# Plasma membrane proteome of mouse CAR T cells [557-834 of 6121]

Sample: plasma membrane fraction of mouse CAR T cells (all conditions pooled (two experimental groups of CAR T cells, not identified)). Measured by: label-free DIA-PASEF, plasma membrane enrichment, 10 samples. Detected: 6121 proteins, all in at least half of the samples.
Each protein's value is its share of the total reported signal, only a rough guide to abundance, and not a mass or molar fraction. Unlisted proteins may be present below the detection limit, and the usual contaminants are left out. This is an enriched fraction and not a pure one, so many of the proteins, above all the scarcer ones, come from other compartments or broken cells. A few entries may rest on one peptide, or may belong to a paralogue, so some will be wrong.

| rank | symbol | protein name | abundance (ppm) |
| --- | --- | --- | --- |
| 557 | Hadh | Hydroxyacyl-coenzyme A dehydrogenase, mitochondrial | 240 |
| 558 | Pck2 | Phosphoenolpyruvate carboxykinase [GTP], mitochondrial | 240 |
| 559 | Cert1 | Ceramide transfer protein | 240 |
| 560 | Hnrnpa1 | Heterogeneous nuclear ribonucleoprotein A1 | 240 |
| 561 | Aifm1 | Apoptosis-inducing factor 1, mitochondrial | 240 |
| 562 | Arpc3 | Actin-related protein 2/3 complex subunit 3 | 240 |
| 563 | Fkbp2 | Peptidyl-prolyl cis-trans isomerase FKBP2 | 240 |
| 564 | Thrap3 | Thyroid hormone receptor-associated protein 3 | 240 |
| 565 | Mix23 | Protein MIX23 | 240 |
| 566 | Rab5a | Ras-related protein Rab-5A | 240 |
| 567 | Smarcad1 | SWI/SNF-related matrix-associated actin-dependent regulator of chromatin subfamily A containing DEAD/H box 1 | 240 |
| 568 | Smpdl3b | Acid sphingomyelinase-like phosphodiesterase 3b | 240 |
| 569 | Itgb7 | Integrin beta-7 | 240 |
| 570 | Acsl5 | Long-chain-fatty-acid--CoA ligase 5 | 230 |
| 571 | Slc20a1 | Sodium-dependent phosphate transporter 1 | 230 |
| 572 | Rhoa | Transforming protein RhoA | 230 |
| 573 | Rasal3 | RAS protein activator like-3 | 230 |
| 574 | Eif3l | Eukaryotic translation initiation factor 3 subunit L | 230 |
| 575 | Kbtbd3 | Kelch repeat and BTB domain-containing protein 3 | 230 |
| 576 | Milr1 | Allergin-1 | 230 |
| 577 | Rps15a | Small ribosomal subunit protein uS8 | 230 |
| 578 | Gspt1 | Eukaryotic peptide chain release factor GTP-binding subunit ERF3A | 230 |
| 579 | Rras2 | Ras-related protein R-Ras2 | 230 |
| 580 | Plin3 | Perilipin-3 | 230 |
| 581 | Apobr | Apolipoprotein B receptor | 230 |
| 582 | Csk | Tyrosine-protein kinase CSK | 230 |
| 583 | Itga3 | Integrin alpha-3 | 230 |
| 584 | Jup | Junction plakoglobin | 230 |
| 585 | Dsp | Desmoplakin | 230 |
| 586 | Epn1 | Epsin-1 | 230 |
| 587 | Atp11c | Phospholipid-transporting ATPase 11C | 220 |
| 588 | Smdt1 | Essential MCU regulator, mitochondrial | 220 |
| 589 | Stip1 | Stress-induced-phosphoprotein 1 | 220 |
| 590 | Stk17b | Serine/threonine-protein kinase 17B | 220 |
| 591 | Eif3e | Eukaryotic translation initiation factor 3 subunit E | 220 |
| 592 | Nfatc2 | Nuclear factor of activated T-cells, cytoplasmic 2 | 220 |
| 593 | Txndc5 | Thioredoxin domain-containing protein 5 | 220 |
| 594 | Pygb | Glycogen phosphorylase, brain form | 220 |
| 595 | Q1RMK2 |  | 220 |
| 596 | Nsf | Vesicle-fusing ATPase | 220 |
| 597 | Adam8 | Disintegrin and metalloproteinase domain-containing protein 8 | 220 |
| 598 | Cemip2 | Cell surface hyaluronidase | 220 |
| 599 | Lmnb1 | Lamin-B1 | 220 |
| 600 | Poldip2 | Polymerase delta-interacting protein 2 | 220 |
| 601 | Bak1 | Bcl-2 homologous antagonist/killer | 220 |
| 602 | Pmpca | Mitochondrial-processing peptidase subunit alpha | 220 |
| 603 | Vdac1 | Non-selective voltage-gated ion channel VDAC1 | 220 |
| 604 | Ywhaq | 14-3-3 protein theta | 220 |
| 605 | Stt3a | Dolichyl-diphosphooligosaccharide--protein glycosyltransferase subunit STT3A | 220 |
| 606 | Ywhae | 14-3-3 protein epsilon | 220 |
| 607 | Prdx2 | Peroxiredoxin-2 | 210 |
| 608 | Pacc1 | Proton-activated chloride channel | 210 |
| 609 | Etf1 | Eukaryotic peptide chain release factor subunit 1 | 210 |
| 610 | Atrn | Attractin | 210 |
| 611 | Ankrd52 | Serine/threonine-protein phosphatase 6 regulatory ankyrin repeat subunit C | 210 |
| 612 | Ifitm1 | Interferon-induced transmembrane protein 1 | 210 |
| 613 | Rpl38 | Large ribosomal subunit protein eL38 | 210 |
| 614 | Capns1 | Calpain small subunit 1 | 210 |
| 615 | Ktn1 | Kinectin | 210 |
| 616 | Gzmc | Granzyme C | 210 |
| 617 | Ociad1 | OCIA domain-containing protein 1 | 210 |
| 618 | P01819 | Ig heavy chain V region MOPC 141 | 210 |
| 619 | Slc4a7 | Sodium bicarbonate cotransporter 3 | 210 |
| 620 | Atp5pb | ATP synthase peripheral stalk subunit b, mitochondrial | 210 |
| 621 | Clta | Clathrin light chain A | 210 |
| 622 | Gnas | Guanine nucleotide-binding protein G(s) subunit alpha isoforms short | 210 |
| 623 | Hnrnpab | Heterogeneous nuclear ribonucleoprotein A/B | 210 |
| 624 | Aqp9 | Aquaporin-9 | 210 |
| 625 | Cct6a | T-complex protein 1 subunit zeta | 210 |
| 626 | Sacm1l | Phosphatidylinositol-3-phosphatase SAC1 | 210 |
| 627 | Copg1 | Coatomer subunit gamma-1 | 210 |
| 628 | Eef1d | Elongation factor 1-delta | 210 |
| 629 | Clic1 | Chloride intracellular channel protein 1 | 210 |
| 630 | Rps19 | Small ribosomal subunit protein eS19 | 210 |
| 631 | Msn | Moesin | 210 |
| 632 | Shc1 | SHC-transforming protein 1 | 210 |
| 633 | Ubash3a | Ubiquitin-associated and SH3 domain-containing protein A | 210 |
| 634 | Ssr4 | Translocon-associated protein subunit delta | 200 |
| 635 | Brpf1 | Peregrin | 200 |
| 636 | Hibadh | 3-hydroxyisobutyrate dehydrogenase, mitochondrial | 200 |
| 637 | Eif4g1 | Eukaryotic translation initiation factor 4 gamma 1 | 200 |
| 638 | Vdac3 | Non-selective voltage-gated ion channel VDAC3 | 200 |
| 639 | Rps8 | Small ribosomal subunit protein eS8 | 200 |
| 640 | Prmt1 | Protein arginine N-methyltransferase 1 | 200 |
| 641 | Inpp4b | Type II inositol 3,4-bisphosphate 4-phosphatase | 200 |
| 642 | Rps12 | Small ribosomal subunit protein eS12 | 200 |
| 643 | Vapb | Vesicle-associated membrane protein-associated protein B | 200 |
| 644 | Sptlc1 | Serine palmitoyltransferase 1 | 200 |
| 645 | Copb1 | Coatomer subunit beta | 200 |
| 646 | Impdh2 | Inosine-5'-monophosphate dehydrogenase 2 | 200 |
| 647 | Pdcd1 | Programmed cell death protein 1 | 200 |
| 648 | Faf2 | FAS-associated factor 2 | 200 |
| 649 | Cct4 | T-complex protein 1 subunit delta | 200 |
| 650 | Eif4a3 | Eukaryotic initiation factor 4A-III | 200 |
| 651 | Pgrmc2 | Membrane-associated progesterone receptor component 2 | 200 |
| 652 | Rcc2 | Protein RCC2 | 200 |
| 653 | Arf5 | ADP-ribosylation factor 5 | 200 |
| 654 | Lars1 | Leucine--tRNA ligase, cytoplasmic | 200 |
| 655 | Tomm70 | Mitochondrial import receptor subunit TOM70 | 200 |
| 656 | Colgalt1 | Procollagen galactosyltransferase 1 | 200 |
| 657 | Arl1 | ADP-ribosylation factor-like protein 1 | 200 |
| 658 | Lig1 | DNA ligase 1 | 200 |
| 659 | Ccdc47 | PAT complex subunit CCDC47 | 200 |
| 660 | Cldnd1 | Claudin domain-containing protein 1 | 200 |
| 661 | Idh2 | Isocitrate dehydrogenase [NADP], mitochondrial | 200 |
| 662 | Hsd17b4 | Peroxisomal multifunctional enzyme type 2 | 200 |
| 663 | Acly | ATP-citrate synthase | 190 |
| 664 | Pcbp1 | Poly(rC)-binding protein 1 | 190 |
| 665 | Il4r | Interleukin-4 receptor subunit alpha | 190 |
| 666 | Ptbp1 | Polypyrimidine tract-binding protein 1 | 190 |
| 667 | Atp5me | ATP synthase F(0) complex subunit e, mitochondrial | 190 |
| 668 | Mcm5 | DNA replication licensing factor MCM5 | 190 |
| 669 | Arhgef7 | Rho guanine nucleotide exchange factor 7 | 190 |
| 670 | Plp2 | Proteolipid protein 2 | 190 |
| 671 | Itga5 | Integrin alpha-5 | 190 |
| 672 | Trip4 | Activating signal cointegrator 1 | 190 |
| 673 | Dock8 | Dedicator of cytokinesis protein 8 | 190 |
| 674 | Hmgcl | Hydroxymethylglutaryl-CoA lyase, mitochondrial | 190 |
| 675 | Atl2 | Atlastin-2 | 190 |
| 676 | Ddx21 | Nucleolar RNA helicase 2 | 190 |
| 677 | Rplp0 | Large ribosomal subunit protein uL10 | 190 |
| 678 | Rbbp7 | Histone-binding protein RBBP7 | 190 |
| 679 | Umps | Uridine 5'-monophosphate synthase | 190 |
| 680 | Nup155 | Nuclear pore complex protein Nup155 | 190 |
| 681 | Tomm20 | Mitochondrial import receptor subunit TOM20 homolog | 190 |
| 682 | Prf1 | Perforin-1 | 190 |
| 683 | Nceh1 | Neutral cholesterol ester hydrolase 1 | 190 |
| 684 | Cers2 | Ceramide synthase 2 | 190 |
| 685 | Nup54 | Nuclear pore complex protein Nup54 | 190 |
| 686 | Ccdc12 | Coiled-coil domain-containing protein 12 | 190 |
| 687 | Dnaja1 | DnaJ homolog subfamily A member 1 | 190 |
| 688 | Sptlc2 | Serine palmitoyltransferase 2 | 190 |
| 689 | Lat | Linker for activation of T-cells family member 1 | 190 |
| 690 | Gars1 | Glycine--tRNA ligase | 190 |
| 691 | Lgals9 | Galectin-9 | 190 |
| 692 | Nipsnap3b | Protein NipSnap homolog 3B | 190 |
| 693 | Pccb | Propionyl-CoA carboxylase beta chain, mitochondrial | 190 |
| 694 | Arhgef1 | Rho guanine nucleotide exchange factor 1 | 190 |
| 695 | Nup58 | Nucleoporin p58/p45 | 190 |
| 696 | Hsph1 | Heat shock protein 105 kDa | 190 |
| 697 | ENSEMBL:ENSBTAP00000018229 |  | 180 |
| 698 | Trabd | TraB domain-containing protein | 180 |
| 699 | Evi2a | Protein EVI2A | 180 |
| 700 | Rpl8 | Large ribosomal subunit protein uL2 | 180 |
| 701 | Slc6a6 | Sodium- and chloride-dependent taurine transporter | 180 |
| 702 | Hnrnph2 | Heterogeneous nuclear ribonucleoprotein H2 | 180 |
| 703 | B4galnt1 | Beta-1,4 N-acetylgalactosaminyltransferase 1 | 180 |
| 704 | Etfdh | Electron transfer flavoprotein-ubiquinone oxidoreductase, mitochondrial | 180 |
| 705 | Xpo5 | Exportin-5 | 180 |
| 706 | Itga2 | Integrin alpha-2 | 180 |
| 707 | Rab18 | Ras-related protein Rab-18 | 180 |
| 708 | Mtdh | Protein LYRIC | 180 |
| 709 | Ube2d3/Ube2d2 | Ubiquitin-conjugating enzyme E2 D3 | 180 |
| 710 | Cct2 | T-complex protein 1 subunit beta | 180 |
| 711 | Plxnb2 | Plexin-B2 | 180 |
| 712 | Gmps | GMP synthase [glutamine-hydrolyzing] | 180 |
| 713 | Treh | Trehalase | 180 |
| 714 | Ddx5 | Probable ATP-dependent RNA helicase DDX5 | 180 |
| 715 | Snrpb/Snrpn | Small nuclear ribonucleoprotein-associated protein B | 180 |
| 716 | Rnh1 | Ribonuclease inhibitor | 180 |
| 717 | Rps14 | Small ribosomal subunit protein uS11 | 180 |
| 718 | Itgax | Integrin alpha-X | 180 |
| 719 | Pld3 | 5'-3' exonuclease PLD3 | 180 |
| 720 | Elmo1 | Engulfment and cell motility protein 1 | 180 |
| 721 | Rnf149 | E3 ubiquitin-protein ligase RNF149 | 180 |
| 722 | Fdps | Farnesyl pyrophosphate synthase | 180 |
| 723 | Tex264 | Testis-expressed protein 264 homolog | 180 |
| 724 | Cntn1 | Contactin-1 | 180 |
| 725 | Rhog | Rho-related GTP-binding protein RhoG | 180 |
| 726 | Erbin | Erbin | 180 |
| 727 | Isyna1 | Inositol-3-phosphate synthase 1 | 180 |
| 728 | Agps | Alkyldihydroxyacetonephosphate synthase, peroxisomal | 180 |
| 729 | Ubr4 | E3 ubiquitin-protein ligase UBR4 | 180 |
| 730 | Psme1 | Proteasome activator complex subunit 1 | 180 |
| 731 | Ahsa1 | Activator of 90 kDa heat shock protein ATPase homolog 1 | 180 |
| 732 | Tardbp | TAR DNA-binding protein 43 | 180 |
| 733 | Ap2a1 | AP-2 complex subunit alpha-1 | 180 |
| 734 | Atp6v1a | V-type proton ATPase catalytic subunit A | 180 |
| 735 | Mtx1 | Metaxin-1 | 170 |
| 736 | Fkbp5 | Peptidyl-prolyl cis-trans isomerase FKBP5 | 170 |
| 737 | Paics | Bifunctional phosphoribosylaminoimidazole carboxylase/phosphoribosylaminoimidazole succinocarboxamide synthetase | 170 |
| 738 | Stim1 | Stromal interaction molecule 1 | 170 |
| 739 | Cyrib | CYFIP-related Rac1 interactor B | 170 |
| 740 | Apmap | Adipocyte plasma membrane-associated protein | 170 |
| 741 | Psd4 | PH and SEC7 domain-containing protein 4 | 170 |
| 742 | Vmp1 | Vacuole membrane protein 1 | 170 |
| 743 | Top2a | DNA topoisomerase 2-alpha | 170 |
| 744 | Khsrp | Far upstream element-binding protein 2 | 170 |
| 745 | Pc | Pyruvate carboxylase, mitochondrial | 170 |
| 746 | Xpo7 | Exportin-7 | 170 |
| 747 | Acadm | Medium-chain specific acyl-CoA dehydrogenase, mitochondrial | 170 |
| 748 | Cdipt | CDP-diacylglycerol--inositol 3-phosphatidyltransferase | 170 |
| 749 | Mcm7 | DNA replication licensing factor MCM7 | 170 |
| 750 | Glg1 | Golgi apparatus protein 1 | 170 |
| 751 | Rps27l | Small ribosomal subunit protein eS27-like | 170 |
| 752 | Saal1 | Protein SAAL1 | 170 |
| 753 | Scarb2 | Lysosome membrane protein 2 | 170 |
| 754 | Tcp1 | T-complex protein 1 subunit alpha | 170 |
| 755 | Srsf1 | Serine/arginine-rich splicing factor 1 | 170 |
| 756 | Fis1 | Mitochondrial fission 1 protein | 170 |
| 757 | L1cam | Neural cell adhesion molecule L1 | 170 |
| 758 | ENSEMBL:ENSBTAP00000016046 |  | 170 |
| 759 | Mesd | LRP chaperone MESD | 170 |
| 760 | Zdhhc20 | Palmitoyltransferase ZDHHC20 | 170 |
| 761 | Atp5if1 | ATPase inhibitor, mitochondrial | 170 |
| 762 | Slc19a1 | Reduced folate transporter | 170 |
| 763 | Reep5 | Receptor expression-enhancing protein 5 | 170 |
| 764 | Atp5f1d | ATP synthase F(1) complex subunit delta, mitochondrial | 170 |
| 765 | Uqcrh | Cytochrome b-c1 complex subunit 6, mitochondrial | 170 |
| 766 | Npc1 | NPC intracellular cholesterol transporter 1 | 170 |
| 767 | Pdhb | Pyruvate dehydrogenase E1 component subunit beta, mitochondrial | 170 |
| 768 | Rab35 | Ras-related protein Rab-35 | 170 |
| 769 | Gpi | Glucose-6-phosphate isomerase | 170 |
| 770 | Snrpe | Small nuclear ribonucleoprotein E | 170 |
| 771 | Cndp2 | Cytosolic non-specific dipeptidase | 170 |
| 772 | Rps23 | Small ribosomal subunit protein uS12 | 170 |
| 773 | Arpc4 | Actin-related protein 2/3 complex subunit 4 | 170 |
| 774 | Nolc1 | Nucleolar and coiled-body phosphoprotein 1 | 170 |
| 775 | Srsf7 | Serine/arginine-rich splicing factor 7 | 170 |
| 776 | Clpp | ATP-dependent Clp protease proteolytic subunit, mitochondrial | 170 |
| 777 | Abca7 | ATP-binding cassette sub-family A member 7 | 160 |
| 778 | Cpm | Carboxypeptidase M | 160 |
| 779 | Pcyox1l | Prenylcysteine oxidase 1-like | 160 |
| 780 | Oxsr1 | Serine/threonine-protein kinase OSR1 | 160 |
| 781 | Pebp1 | Phosphatidylethanolamine-binding protein 1 | 160 |
| 782 | Trnt1 | CCA tRNA nucleotidyltransferase 1, mitochondrial | 160 |
| 783 | Ano6 | Anoctamin-6 | 160 |
| 784 | Lasp1 | LIM and SH3 domain protein 1 | 160 |
| 785 | Bcl2l13 | Bcl-2-like protein 13 | 160 |
| 786 | Iqgap2 | Ras GTPase-activating-like protein IQGAP2 | 160 |
| 787 | Srsf2 | Serine/arginine-rich splicing factor 2 | 160 |
| 788 | Uba1 | Ubiquitin-like modifier-activating enzyme 1 | 160 |
| 789 | Saa3 | Serum amyloid A-3 protein | 160 |
| 790 | Lamtor3 | Ragulator complex protein LAMTOR3 | 160 |
| 791 | Stk39 | STE20/SPS1-related proline-alanine-rich protein kinase | 160 |
| 792 | Lime1 | Lck-interacting transmembrane adapter 1 | 160 |
| 793 | Bzw2 | eIF5-mimic protein 1 | 160 |
| 794 | Ppp2r1a | Serine/threonine-protein phosphatase 2A 65 kDa regulatory subunit A alpha isoform | 160 |
| 795 | Mtch2 | Mitochondrial carrier homolog 2 | 160 |
| 796 | Ube2l3 | Ubiquitin-conjugating enzyme E2 L3 | 160 |
| 797 | Nap1l4 | Nucleosome assembly protein 1-like 4 | 160 |
| 798 | Vav1 | Proto-oncogene vav | 160 |
| 799 | Sqstm1 | Sequestosome-1 | 160 |
| 800 | Sema4b | Semaphorin-4B | 160 |
| 801 | Atp11b | Phospholipid-transporting ATPase IF | 160 |
| 802 | Psap | Prosaposin | 160 |
| 803 | Srrt | Serrate RNA effector molecule homolog | 160 |
| 804 | Plod2 | Procollagen-lysine,2-oxoglutarate 5-dioxygenase 2 | 160 |
| 805 | Rps10 | Small ribosomal subunit protein eS10 | 160 |
| 806 | Hspa4 | Heat shock 70 kDa protein 4 | 160 |
| 807 | Eif3d | Eukaryotic translation initiation factor 3 subunit D | 160 |
| 808 | Endod1 | Endonuclease domain-containing 1 protein | 150 |
| 809 | Rpl3 | Large ribosomal subunit protein uL3 | 150 |
| 810 | Bax | Apoptosis regulator BAX | 150 |
| 811 | F2r | Proteinase-activated receptor 1 | 150 |
| 812 | Sirt2 | NAD-dependent protein deacetylase sirtuin-2 | 150 |
| 813 | Pafah1b1 | Platelet-activating factor acetylhydrolase IB subunit beta | 150 |
| 814 | Gvin1 | Interferon-induced very large GTPase 1 | 150 |
| 815 | Impa1 | Inositol monophosphatase 1 | 150 |
| 816 | P4ha2 | Prolyl 4-hydroxylase subunit alpha-2 | 150 |
| 817 | Rps7 | Small ribosomal subunit protein eS7 | 150 |
| 818 | Sfxn1 | Sideroflexin-1 | 150 |
| 819 | Klrb1c | Killer cell lectin-like receptor subfamily B member 1C | 150 |
| 820 | Camta2 | Calmodulin-binding transcription activator 2 | 150 |
| 821 | Larp1 | La-related protein 1 | 150 |
| 822 | Acads | Short-chain specific acyl-CoA dehydrogenase, mitochondrial | 150 |
| 823 | Hnrnpl | Heterogeneous nuclear ribonucleoprotein L | 150 |
| 824 | Plxna1 | Plexin-A1 | 150 |
| 825 | Tecr | Very-long-chain enoyl-CoA reductase | 150 |
| 826 | Fam3c | Protein FAM3C | 150 |
| 827 | Sema6d | Semaphorin-6D | 150 |
| 828 | Rpl22 | Large ribosomal subunit protein eL22 | 150 |
| 829 | Fermt3 | Fermitin family homolog 3 | 150 |
| 830 | Gimap8 | GTPase IMAP family member 8 | 150 |
| 831 | Bpnt2 | Golgi-resident adenosine 3',5'-bisphosphate 3'-phosphatase | 150 |
| 832 | Serhl | Serine hydrolase-like protein | 150 |
| 833 | Srp54 | Signal recognition particle subunit SRP54 | 150 |
| 834 | Echs1 | Enoyl-CoA hydratase, mitochondrial | 150 |